# Newly secreted proteins from wild-type mouse dermal fibroblasts [1-220 of 440]

Primary fibroblasts isolated from the skin of wild-type mice were pulse-labelled for a day with stable-isotope lysine and arginine plus azidohomoalanine, a methionine analogue that can be captured by click chemistry. Proteins in the culture medium that carried the analogue were enriched, so the list reflects proteins the cells made and released during the pulse rather than those carried over from serum. These cells are the wild-type reference in a study of fibroblasts lacking the three collagen-binding integrins α1, α2 and α11.

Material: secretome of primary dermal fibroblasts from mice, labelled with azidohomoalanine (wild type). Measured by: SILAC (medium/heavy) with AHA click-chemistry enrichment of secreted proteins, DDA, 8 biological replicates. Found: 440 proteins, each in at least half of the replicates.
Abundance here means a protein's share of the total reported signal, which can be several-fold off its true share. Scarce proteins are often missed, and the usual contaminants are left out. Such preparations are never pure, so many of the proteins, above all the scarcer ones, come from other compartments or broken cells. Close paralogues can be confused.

Plasminogen activator inhibitor 1 (Serpine1): 68000 ppm, usual location: secreted; Fibronectin (Fn1): 54000 ppm, usual location: secreted and extracellular space; SPARC (Sparc): 45000 ppm, usual location: secreted and extracellular space; Periostin (Postn): 45000 ppm, usual location: Golgi and secreted; Nucleobindin-1 (Nucb1): 38000 ppm, usual location: Golgi and cytoplasm; Metalloproteinase inhibitor 1 (Timp1): 34000 ppm, usual location: secreted; Collagen alpha-1(I) chain (Col1a1): 34000 ppm, usual location: secreted and extracellular space; Prosaposin (Psap): 26000 ppm, usual location: secreted and lysosome; Actin, cytoplasmic 2 (ACTG1): 25000 ppm, usual location: cytoplasm and cytoskeleton; Nidogen-1 (Nid1): 24000 ppm, usual location: secreted and extracellular space.
Collagen alpha-2(I) chain (Col1a2): 24000 ppm, usual location: secreted and extracellular space; Alpha-actinin-1 (Actn1): 18000 ppm, usual location: cytoplasm and cytoskeleton; Carboxypeptidase E (Cpe): 17000 ppm, usual location: cytoplasmic vesicle and secretory vesicle; Biglycan (Bgn): 12000 ppm, usual location: secreted and extracellular space; Collagen alpha-2(V) chain (Col5a2): 11000 ppm, usual location: secreted and extracellular space; Fibulin-2 (Fbln2): 11000 ppm, usual location: secreted and extracellular space; Collagen alpha-2(IV) chain (Col4a2): 9800 ppm, usual location: secreted and extracellular space; Galectin-1 (Lgals1): 9500 ppm, usual location: secreted and extracellular space; Pigment epithelium-derived factor (Serpinf1): 8700 ppm, usual location: secreted and melanosome; Cystatin-C (Cst3): 8700 ppm, usual location: secreted.
Inhibin beta A chain (Inhba): 8600 ppm, usual location: secreted; Collagen alpha-1(IV) chain (Col4a1): 8600 ppm, usual location: secreted and extracellular space; Heat shock cognate 71 kDa protein (HSPA8): 8600 ppm, usual location: cytoplasm and melanosome; Vimentin (Vim): 7900 ppm, usual location: cytoplasm and cytoskeleton; Beta-2-microglobulin (B2m): 7700 ppm, usual location: secreted; Tropomyosin alpha-1 chain (Tpm1): 7100 ppm, usual location: cytoplasm and cytoskeleton; Procathepsin L (Ctsl): 7100 ppm, usual location: lysosome and apical cell membrane; Metalloproteinase inhibitor 2 (Timp2): 6900 ppm, usual location: secreted; Tenascin (Tnc): 6000 ppm, usual location: secreted and extracellular space; Fibrillin-1 (Fbn1): 6000 ppm, usual location: secreted and extracellular space.
Pyruvate kinase PKM (Pkm): 5600 ppm, usual location: cytoplasm and nucleus; Collagen alpha-1(III) chain (Col3a1): 5500 ppm, usual location: secreted and extracellular space; Progranulin (Grn): 5500 ppm, usual location: secreted and lysosome; Thrombospondin-1 (Thbs1): 4300 ppm, usual location: secreted and cell surface; Elongation factor 1-alpha 1 (Eef1a1/Eef1a2): 4200 ppm, usual location: cytoplasm and nucleus; Sulfhydryl oxidase 1 (Qsox1): 4100 ppm, usual location: Golgi and secreted; Adipocyte enhancer-binding protein 1 (Aebp1): 4000 ppm, usual location: secreted and cytoplasm; Procollagen C-endopeptidase enhancer 1 (Pcolce): 4000 ppm, usual location: secreted; Collagen alpha-1(XII) chain (Col12a1): 4000 ppm, usual location: secreted and extracellular space; Galectin-3-binding protein (Lgals3bp): 3900 ppm, usual location: secreted and extracellular space.
Ribonuclease 4 (Rnase4): 3800 ppm, usual location: secreted; Protein-lysine 6-oxidase (Lox): 3600 ppm, usual location: secreted and extracellular space; 72 kDa type IV collagenase (Mmp2): 3600 ppm, usual location: secreted and extracellular space; Cathepsin B (Ctsb): 3600 ppm, usual location: lysosome and melanosome; Filamin-A (Flna): 3500 ppm, usual location: cytoplasm and cell cortex; Basement membrane-specific heparan sulfate proteoglycan core protein (Hspg2): 3400 ppm, usual location: secreted and extracellular space; Follistatin-related protein 1 (Fstl1): 3300 ppm, usual location: secreted; Amyloid-beta precursor protein (App): 3200 ppm, usual location: cell membrane and membrane; Extracellular matrix protein 1 (Ecm1): 3200 ppm, usual location: secreted and extracellular space; Cell growth regulator with EF hand domain protein 1 (Cgref1): 3200 ppm, found in 6 of 8, usual location: secreted.
Heat shock 70 kDa protein 1A (Hspa1a): 3000 ppm, usual location: cytoplasm and nucleus; Peptidyl-prolyl cis-trans isomerase A (Ppia): 3000 ppm, usual location: cytoplasm and secreted; Fibulin-5 (Fbln5): 3000 ppm, usual location: secreted and extracellular space; Protein S100-A4 (S100a4): 2900 ppm, usual location: secreted and nucleus; Slit homolog 3 protein (Slit3): 2800 ppm, usual location: secreted; F1MCF8: 2600 ppm; 45 kDa calcium-binding protein (Sdf4): 2600 ppm, usual location: Golgi; Junction plakoglobin (JUP): 2500 ppm, usual location: cell junction and adherens junction; Alpha-enolase (Eno1): 2400 ppm, usual location: cytoplasm and cell membrane; Lysosomal protective protein (Ctsa): 2400 ppm, usual location: lysosome.
Glyceraldehyde-3-phosphate dehydrogenase (Gapdh): 2400 ppm, usual location: cytoplasm and cytosol; Desmoplakin (Dsp): 2400 ppm, usual location: cell junction and desmosome; EGF-containing fibulin-like extracellular matrix protein 1 (Efemp1): 2300 ppm, usual location: secreted and extracellular space; Calumenin (Calu): 2300 ppm, usual location: endoplasmic reticulum and Golgi; Cathepsin D (Ctsd): 2300 ppm, usual location: lysosome and melanosome; Interleukin-1 receptor-like 1 (Il1rl1): 2200 ppm, usual location: cell membrane and secreted; Moesin (Msn): 2100 ppm, usual location: cell membrane and cytoplasm; Thioredoxin (Txn): 2100 ppm, usual location: nucleus and cytoplasm; A0A0A0MPA0: 2000 ppm; Insulin-like growth factor-binding protein 5 (Igfbp5): 2000 ppm, usual location: secreted and cytoplasm.
Latent-transforming growth factor beta-binding protein 1 (Ltbp1): 2000 ppm, usual location: secreted and extracellular space; EGF-containing fibulin-like extracellular matrix protein 2 (Efemp2): 2000 ppm, usual location: secreted and extracellular space; Lysyl oxidase homolog 2 (Loxl2): 1900 ppm, usual location: secreted and extracellular space; Cofilin-1 (Cfl1): 1900 ppm, usual location: nucleus and cytoplasm; Heat shock protein HSP 90-beta (Hsp90ab1): 1900 ppm, usual location: cytoplasm and melanosome; 14-3-3 protein zeta/delta (Ywhaz): 1900 ppm, usual location: cytoplasm and melanosome; Retinoid-inducible serine carboxypeptidase (Scpep1): 1800 ppm, usual location: secreted; CCN family member 2 (Ccn2): 1800 ppm, usual location: secreted and extracellular space; Alpha-actinin-4 (Actn4): 1800 ppm, usual location: nucleus and cytoplasm; C-C motif chemokine 2 (Ccl2): 1700 ppm, usual location: secreted.
F1MCK2: 1700 ppm; Collagen alpha-1(VI) chain (Col6a1): 1700 ppm, usual location: secreted and extracellular space; Dystroglycan 1 (Dag1): 1700 ppm, usual location: secreted and extracellular space; Actin, alpha cardiac muscle 1 (ACTC1/ACTA1): 1700 ppm, usual location: cytoplasm and cytoskeleton; Ubiquitin-ribosomal protein eL40 fusion protein (UBA52/RPS27A/UBB/…): 1700 ppm, usual location: cytoplasm and nucleus; Decorin (Dcn): 1700 ppm, usual location: secreted and extracellular space; Macrophage colony-stimulating factor 1 (Csf1): 1600 ppm, usual location: cell membrane and secreted; Laminin subunit alpha-2 (Lama2): 1600 ppm, usual location: secreted and extracellular space; Transgelin-2 (Tagln2): 1600 ppm; F1MKS5: 1500 ppm.
Transcobalamin-2 (Tcn2): 1500 ppm, usual location: secreted; Peptidyl-prolyl cis-trans isomerase FKBP10 (Fkbp10): 1500 ppm, usual location: endoplasmic reticulum; Transgelin (Tagln): 1400 ppm, usual location: cytoplasm; Angiogenin (Ang): 1400 ppm, usual location: secreted and nucleus; G3N0V0: 1400 ppm, found in 7 of 8; Acid ceramidase (Asah1): 1400 ppm, usual location: lysosome and secreted; Lysyl oxidase homolog 3 (Loxl3): 1400 ppm, usual location: secreted and extracellular space; Nucleobindin-2 (Nucb2): 1300 ppm, usual location: cytoplasm and perikaryon; Vinculin (Vcl): 1300 ppm, usual location: cell membrane and cell junction; Collagen alpha-1(V) chain (Col5a1): 1300 ppm, usual location: secreted and extracellular space.
Gelsolin (Gsn): 1300 ppm, usual location: cytoplasm and cytoskeleton; Calreticulin (Calr): 1300 ppm, found in 7 of 8, usual location: endoplasmic reticulum and cytoplasm; Heterogeneous nuclear ribonucleoprotein A/B (Hnrnpab): 1200 ppm, found in 7 of 8, usual location: nucleus and cytoplasm; Large ribosomal subunit protein P2 (Rplp2): 1100 ppm; Annexin A1 (Anxa1): 1100 ppm, usual location: nucleus and cytoplasm; F1MXS8: 1100 ppm; Heterogeneous nuclear ribonucleoproteins A2/B1 (Hnrnpa2b1): 1000 ppm, found in 6 of 8, usual location: nucleus and nucleoplasm; Insulin-like growth factor-binding protein 2 (Igfbp2): 1000 ppm, usual location: secreted; G3N1U4: 1000 ppm; Stress-induced-phosphoprotein 1 (Stip1): 980 ppm, found in 6 of 8, usual location: cytoplasm and nucleus.
Filamin-B (Flnb): 950 ppm, usual location: cytoplasm and cell cortex; Myosin light polypeptide 6 (MYL6): 940 ppm; Prelamin-A/C (Lmna): 920 ppm, usual location: nucleus and nucleoplasm; Nucleoside diphosphate kinase B (Nme2): 870 ppm, usual location: cytoplasm and cell projection; F1MVK1: 850 ppm, found in 7 of 8; Coiled-coil domain-containing protein 80 (Ccdc80): 850 ppm, usual location: secreted and extracellular space; Cadherin-11 (Cdh11): 830 ppm, usual location: cell membrane; Heterogeneous nuclear ribonucleoprotein K (Hnrnpk): 820 ppm, usual location: cytoplasm and nucleus; Neurotrophic factor BDNF precursor form (Bdnf): 810 ppm, usual location: secreted; Sacsin (Sacs): 810 ppm, usual location: cytoplasm.
Tubulin alpha-1B chain (TUBA1C/TUBA4A/TUBA3): 800 ppm, usual location: cytoplasm and cytoskeleton; Matrix metalloproteinase-14 (Mmp14): 790 ppm, usual location: cell membrane and melanosome; Tubulin beta-5 chain (TUBB5/TUBB4B/TUBB2B): 790 ppm, usual location: cytoplasm and cytoskeleton; Heat shock protein HSP 90-alpha (Hsp90aa1): 780 ppm, usual location: nucleus and cytoplasm; Apolipoprotein E (Apoe): 770 ppm, usual location: secreted and extracellular space; Insulin-like growth factor-binding protein 6 (Igfbp6): 770 ppm, usual location: secreted; Gamma-interferon-inducible lysosomal thiol reductase (Ifi30): 750 ppm, usual location: secreted and lysosome; Laminin subunit beta-1 (Lamb1): 750 ppm, usual location: secreted and extracellular space; LIM and SH3 domain protein 1 (Lasp1): 660 ppm, usual location: cytoplasm and cell cortex; Transforming growth factor-beta-induced protein ig-h3 (Tgfbi): 660 ppm, usual location: secreted and extracellular space.
Fructose-bisphosphate aldolase A (Aldoa): 660 ppm, usual location: cytoplasm and myofibril; Cartilage oligomeric matrix protein (COMP): 650 ppm, usual location: secreted and extracellular space; Talin-1 (Tln1): 610 ppm, usual location: cell projection and ruffle membrane; Complement C1q tumor necrosis factor-related protein 3 (C1qtnf3): 600 ppm, usual location: secreted; Protein disulfide-isomerase (P4hb): 600 ppm, usual location: endoplasmic reticulum and melanosome; Lactadherin (Mfge8): 580 ppm, usual location: membrane and secreted; N-acetylglucosamine-6-sulfatase (Gns): 580 ppm, usual location: lysosome; Follistatin-related protein 3 (Fstl3): 550 ppm, usual location: secreted and nucleus; Versican core protein (Vcan): 550 ppm, usual location: secreted and extracellular space; Prolactin-2C3 (Prl2c3): 530 ppm, usual location: secreted and endoplasmic reticulum.
Insulin-like growth factor-binding protein 7 (Igfbp7): 510 ppm, usual location: secreted; Serpin H1 (Serpinh1): 510 ppm, usual location: endoplasmic reticulum; Dickkopf-related protein 3 (Dkk3): 510 ppm, usual location: secreted; Myosin regulatory light chain 12B (MYL12B/MYL9): 500 ppm; Thrombospondin-2 (Thbs2): 500 ppm; Phosphoglycerate kinase 1 (Pgk1): 500 ppm, usual location: cytoplasm and cytosol; Nuclear migration protein nudC (Nudc): 490 ppm, found in 7 of 8, usual location: cytoplasm and cytoskeleton; Peroxiredoxin-1 (Prdx1): 470 ppm, usual location: cytoplasm; Calmodulin (CALM): 460 ppm, usual location: cytoplasm and cytoskeleton; Slit homolog 2 protein (Slit2): 450 ppm, usual location: secreted.
Endoplasmic reticulum chaperone BiP (Hspa5): 450 ppm, usual location: endoplasmic reticulum and melanosome; Major prion protein (Prnp): 450 ppm, usual location: cell membrane and Golgi; L-lactate dehydrogenase A chain (Ldha): 450 ppm, usual location: cytoplasm; Latent-transforming growth factor beta-binding protein 2 (Ltbp2): 440 ppm, usual location: secreted and extracellular space; Annexin A2 (Anxa2): 440 ppm, usual location: secreted and extracellular space; Meteorin-like protein (Metrnl): 430 ppm, usual location: secreted; Destrin (Dstn): 420 ppm; Spectrin beta chain, non-erythrocytic 1 (Sptbn1): 420 ppm, usual location: cytoplasm and cytoskeleton; Nucleophosmin (Npm1): 420 ppm, usual location: nucleus and nucleolus; Sushi, von Willebrand factor type A, EGF and pentraxin domain-containing protein 1 (Svep1): 410 ppm, usual location: secreted and nucleus.
Neural cell adhesion molecule 1 (Ncam1): 410 ppm, usual location: cell membrane; Legumain (Lgmn): 400 ppm, usual location: lysosome; Urokinase-type plasminogen activator (Plau): 390 ppm, usual location: secreted; F1MER7: 390 ppm, found in 7 of 8; Spectrin alpha chain, non-erythrocytic 1 (Sptan1): 390 ppm, usual location: cytoplasm and cytoskeleton; Platelet-activating factor acetylhydrolase (Pla2g7): 390 ppm, found in 7 of 8, usual location: secreted and extracellular space; Calsyntenin-1 (Clstn1): 390 ppm, usual location: postsynaptic cell membrane and endoplasmic reticulum; H-2 class I histocompatibility antigen, D-B alpha chain (H2-D1/H2-Q8/H2-Q7/…): 380 ppm, found in 7 of 8, usual location: membrane; Tropomyosin alpha-4 chain (Tpm4): 370 ppm, usual location: cytoplasm and cytoskeleton; Tropomyosin alpha-3 chain (TPM3): 360 ppm, found in 6 of 8, usual location: cytoplasm and cytoskeleton.
Laminin subunit gamma-1 (Lamc1): 360 ppm, usual location: secreted and extracellular space; Multifunctional procollagen lysine hydroxylase and glycosyltransferase LH3 (Plod3): 360 ppm, usual location: rough endoplasmic reticulum and endoplasmic reticulum; Calponin-2 (CNN2): 350 ppm, found in 7 of 8; Cadherin-2 (Cdh2): 350 ppm, usual location: cell membrane and sarcolemma; Apolipoprotein D (Apod): 340 ppm, found in 6 of 8, usual location: secreted; Eukaryotic translation initiation factor 5A-1 (EIF5A): 330 ppm, usual location: cytoplasm and nucleus; Ribonuclease T2-B (Rnaset2b/Rnaset2a): 330 ppm, usual location: secreted and lysosome; Protein S100-A10 (S100a10): 310 ppm, found in 7 of 8; UV excision repair protein RAD23 homolog B (Rad23b): 300 ppm, found in 7 of 8, usual location: nucleus and cytoplasm; Nascent polypeptide-associated complex subunit alpha (NACA): 300 ppm, found in 6 of 8, usual location: cytoplasm and nucleus.
Collagen alpha-1(VIII) chain (Col8a1): 300 ppm, found in 7 of 8, usual location: secreted and extracellular space; Macrophage migration inhibitory factor (Mif): 300 ppm, usual location: secreted and cytoplasm; CD44 antigen (Cd44): 290 ppm, usual location: cell membrane and cell projection; Growth factor receptor-bound protein 2 (Grb2): 290 ppm, usual location: nucleus and cytoplasm; Peroxidasin homolog (Pxdn): 290 ppm, usual location: secreted and extracellular space; F1N514: 290 ppm, found in 7 of 8; Ubiquitin-conjugating enzyme E2 N (UBE2N): 280 ppm; Galectin-3 (Lgals3): 280 ppm, usual location: cytoplasm and nucleus; Dermatopontin (DPT): 270 ppm, found in 6 of 8, usual location: secreted and extracellular space; Elongation factor 1-gamma (Eef1g): 270 ppm, found in 6 of 8.
Poly(rC)-binding protein 1 (PCBP1): 270 ppm, usual location: nucleus and cytoplasm; Cystatin-B (Cstb): 270 ppm, found in 6 of 8, usual location: cytoplasm; Translationally-controlled tumor protein (Tpt1): 270 ppm, found in 7 of 8, usual location: cytoplasm; Elongation factor 2 (Eef2): 270 ppm, usual location: cytoplasm and nucleus; A-kinase anchor protein 12 (Akap12): 270 ppm, usual location: cytoplasm and cytoskeleton; Disintegrin and metalloproteinase domain-containing protein 15 (Adam15): 260 ppm, usual location: endomembrane system and cell junction; Mannan-binding lectin serine protease 1 (Masp1): 260 ppm, found in 7 of 8, usual location: secreted; Zyxin (Zyx): 260 ppm, usual location: cytoplasm and cytoskeleton; Lipoma-preferred partner homolog (Lpp): 250 ppm, found in 7 of 8, usual location: nucleus and cytoplasm; Collagen alpha-2(VI) chain (Col6a2): 250 ppm, usual location: secreted and extracellular space.
E1BDT3: 250 ppm; Phosphoglycerate mutase 1 (PGAM1/PGAM2): 250 ppm; Heat shock protein 105 kDa (Hsph1): 250 ppm, found in 6 of 8, usual location: cytoplasm and nucleus; Pro-adrenomedullin (Adm): 250 ppm, found in 6 of 8, usual location: secreted; C-C motif chemokine 7 (Ccl7): 250 ppm, found in 7 of 8, usual location: secreted; Caveolae-associated protein 1 (Cavin1): 240 ppm, found in 7 of 8, usual location: membrane and caveola; Hsc70-interacting protein (St13): 240 ppm, usual location: cytoplasm; Heterogeneous nuclear ribonucleoprotein A1 (HNRNPA1): 240 ppm, found in 6 of 8, usual location: nucleus and cytoplasm; Vasorin (Vasn): 230 ppm, usual location: membrane; Tolloid-like protein 1 (Tll1): 230 ppm, usual location: secreted.
Adenylyl cyclase-associated protein 1 (Cap1): 220 ppm, found in 7 of 8, usual location: cell membrane; Out at first protein homolog (Oaf): 220 ppm; Tissue-type plasminogen activator (Plat): 220 ppm, found in 7 of 8, usual location: secreted and extracellular space; Transcription factor BTF3 (Btf3): 210 ppm, found in 7 of 8, usual location: cytoplasm and nucleus; Tyrosine-protein kinase receptor UFO (Axl): 210 ppm, usual location: cell membrane; Peroxiredoxin-6 (Prdx6): 210 ppm, found in 7 of 8, usual location: cytoplasm and lysosome; Importin subunit beta-1 (Kpnb1): 200 ppm, usual location: cytoplasm and nucleus; Glutathione reductase, mitochondrial (Gsr): 200 ppm, found in 4 of 8, usual location: mitochondrion and cytoplasm; Thymosin beta-4 (TMSB4): 200 ppm, found in 7 of 8, usual location: cytoplasm and cytoskeleton; Serine protease HTRA1 (Htra1): 200 ppm, usual location: cell membrane and secreted.

Extracellular matrix and matricellular proteins lead the list: plasminogen activator inhibitor 1, fibronectin, SPARC, periostin, TIMP1 and type I collagen chains, followed by other collagens (IV, V, III, XII), nidogen-1, biglycan, the collagen cross-linking enzyme lysyl oxidase and procollagen C-endopeptidase enhancer. Cytoplasmic proteins such as actin, alpha-actinin, vimentin and HSC70 also appear, most likely released from damaged or dying cells during culture. Values are each protein's share of the total intensity in the sample, not absolute amounts.